Chaetomium thermophilum CTHT_0054470 (26S proteasome regulatory subunit 7 homolog)

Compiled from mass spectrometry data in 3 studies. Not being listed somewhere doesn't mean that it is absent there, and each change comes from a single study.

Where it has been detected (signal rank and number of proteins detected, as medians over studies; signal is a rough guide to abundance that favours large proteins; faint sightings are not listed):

mycelium: rank 340 of 3700 (1 study)
cultured cells: rank 890 of 5000 (1 study)

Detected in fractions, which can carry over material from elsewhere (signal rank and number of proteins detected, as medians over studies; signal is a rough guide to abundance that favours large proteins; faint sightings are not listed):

cultured cells, high-molecular-weight SEC fractions: rank 180 of 3000 (1 study)